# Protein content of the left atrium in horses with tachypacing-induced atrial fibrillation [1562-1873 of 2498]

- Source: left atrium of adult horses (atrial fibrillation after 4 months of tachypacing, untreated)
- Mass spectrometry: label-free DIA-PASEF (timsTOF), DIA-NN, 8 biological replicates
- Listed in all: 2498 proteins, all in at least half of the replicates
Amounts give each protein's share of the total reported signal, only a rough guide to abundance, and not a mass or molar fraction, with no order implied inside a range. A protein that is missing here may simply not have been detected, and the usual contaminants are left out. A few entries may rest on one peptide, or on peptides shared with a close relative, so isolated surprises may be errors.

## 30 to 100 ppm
symbol,name
ABI1,
ACAD9,
ACOX1,
ACTB,
AIMP1,
ALDH1L2,
ANKRD1,
AP2B1,
AP2M1,
APEX1,
APIP,
APPL1,
ARHGDIB,
ARRB1,
ASPN,
ASPSCR1,
ATP2B4,
ATP6V1E1,
BAG6,
BOLA1,
BORCS7,
BPNT1,
BRCC3,
BTF3,
C14H5orf63,
C4BPA,
C5,
C7,
C8A,
CAMK2B,
CAPG,
CARNS1,
CCDC25,
CHCHD2,
CHMP1B,
CIAO3,
CIRBP,
CISD3,
CLNS1A,
CLPX,
COBL,
COL4A2,
COPE,
COPS6,
COPS7A,
COPZ2,
COQ7,
CPQ,
CRABP1,
CSNK2B,
CTPS1,
DARS2,
DCAF6,
DCAF8,
DCTN6,
DDX1,
DDX39B,
DERA,
DFFA,
DIS3L2,
DNAJA3,
DNM2,
DPY30,
DPYSL4,
DYNC2H1,
EFEMP2,
EFHD1,
EIF1AX,
EIF2A,
EIF2S3B,
EIF3E,
ENAH,
EPDR1,
EPN1,
EPS15L1,
EWSR1,
F13A1,
G3BP2,
GGACT,
GHITM,
GLB1,
GNA13,
GNS,
GORASP2,
GPX4,
GRB2,
GUK1,
HACL1,
HCLS1,
HDLBP,
HIGD1A,
HMGB3,
HNMT,
HNRNPF,
HNRNPL,
HUWE1,
HYOU1,
IARS1,
ILF2,
IQGAP1,
ISCU,
KMT2D,
KRT10A,
LAMA5,
LAMP2,
LAMTOR5,
LANCL2,
LMAN1,
LOC100051562,
LOC100051778,
LOC100053137,
LOC100061763,Pregnancy zone protein
LOC100062369,Enoyl reductase (ER) domain-containing protein
LOC100629730,Zinc finger protein 77
LOC100630350,Transmembrane protein 14C
LOC111772418,
LSM12,
LSM14A,
LTBP1,
MAN2C1,
MARS1,
MESD,
MGST3,
MLEC,
MMAB,
MRPL15,
MRPL39,
MRPL46,
MRPL47,
MRPL58,
MRPS22,
MRPS25,
MRPS31,
MRPS9,
MT-ATP8,
MT-ND3,
MTFR1L,
MTMR12,
MVP,
NAA10,
NAA15,
NAMPT,
NAP1L1,
NCAM1,
NCK2,
NCKAP1,
NDRG4,
NDUFAF4,
NDUFV3,
NFIB,
NFKB1,
NME4,
NONO,
NPLOC4,
NPY,
NQO2,
NRAS,
NRDC,
NSF,
NT5C3A,
NUBPL,
OPA3,
OSGEP,
PABPN1,
PCNA,
PCNP,
PDCD6IP,
PDK2,
PDK3,
PDLIM2,
PHF5A,
PLAA,
PLIN4,
PLXDC2,
PPAT,
PPIH,
PPP1CA,
PPTC7,
PRKAB2,
PRPF8,
PRPSAP2,
PSAP,
PSMA2,
PSMA7,
PSMB2,
PSMB3,
PSMB8,
PSMD5,
PSMD8,
PSMG4,
PTMS,
PUM3,
PXN,
PYCR3,
RAB14,
RALA,
RALB,
RANGRF,
RARRES2,
RCHY1,
RGN,
RHOG,
RIGI,
RNF7,
RPIA,
RPL15,
RPL22,
RPL31,
RPN1,
RPRD1B,
RPS5,
RPS8,
RRAS,
RSU1,
SAFB,
SAT2,
SCGB1A1,
SEC13,
SEC23A,
SEMA4B,
SGSH,
SIRT4,
SLC25A13,
SLC25A24,
SLC6A2,
SMOC1,
SNRNP70,
SNX6,
SPARC,
SPRYD4,
SPTB,
SRA1,
SSC5D,
STX18,
SUMF2,
SYAP1,
SYNJ2BP,
SYNPO,
SYNPO2L,
SYNRG,
TBCD,
TFRC,
THBS1,
THNSL1,
THNSL2,
THTPA,
THUMPD3,
TIMM21,
TINAGL1,
TIPRL,
TMED9,
TMEM65,
TMOD1,
TSFM,
TSGA10,
TUBB6,
TXLNB,
UAP1,
UBA5,
UBE2V2,
UBE3A,
UROS,
VARS2,
WBP2,
WDR13,
WDR82,
XPNPEP3,
YBX3,
ZNF207,

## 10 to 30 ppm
- ACAA1
- ARHGEF9
- ARSB
- ATE1
- C2H1orf50
- CCAR2
- CHMP2A
- COA5
- COPS3
- CUTC
- DNAJC8
- ELOVL5
- GALM
- GGCT
- HSD17B12
- LOC100061454
- LZIC
- MAPKAPK3
- MRPS34
- MT-ND4
- MTO1
- PAK2
- PARVB
- PCBP1
- PCYOX1
- PDCD6
- POLR2I
- PPCS
- PPIP5K2
- PPP1R12B
- PPP2CB
- PURB
- RAB35
- RAB39A
- RCC2
- RPLP0
- SLC45A2
- SNX27
- SPTA1
- SRSF11
- TBRG4
- TOMM22
- VPS4B